## Mouse brain metabolites four days after 10 Gy total-body irradiation versus unirradiated controls (positive-ion LC-MS)

Mice given saline infusions received 10 Gy of cesium-137 gamma radiation, split into two fractions three hours apart, or no radiation. Brains were collected four days later and profiled by reversed-phase LC-MS in positive ion mode. Doses in this range ablate bone marrow and damage the gut lining, which can alter microbial metabolites reaching the circulation.

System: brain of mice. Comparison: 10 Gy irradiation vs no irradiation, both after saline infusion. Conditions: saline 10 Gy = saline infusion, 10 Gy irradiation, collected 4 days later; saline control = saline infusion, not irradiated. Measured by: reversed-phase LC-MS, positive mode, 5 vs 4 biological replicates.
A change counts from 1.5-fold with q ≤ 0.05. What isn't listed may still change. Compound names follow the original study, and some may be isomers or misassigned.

Of 91 compounds tested, 1 was higher and none lower in “saline 10 Gy” than in “saline control”.

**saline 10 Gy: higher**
  Indoxyl | 2.4×, 5/5 agree

Indoxyl is higher after irradiation. It comes from indole, which gut bacteria make from tryptophan, so a rise fits radiation effects on the intestine and microbiome. As a single change in a small group comparison, it should be treated as a tentative finding.